Flavobacterium johnsoniae metK (S-adenosylmethionine synthase)

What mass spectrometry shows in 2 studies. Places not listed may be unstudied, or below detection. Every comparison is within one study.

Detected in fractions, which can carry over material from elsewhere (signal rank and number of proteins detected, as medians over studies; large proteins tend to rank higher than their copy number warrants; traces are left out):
  cultured cells, culture medium  rank 120 of 1200 (1 study)
  cultured cells, soluble fraction  rank 190 of 2400 (1 study)
  cultured cells, outer membrane  rank 440 of 1800 (1 study)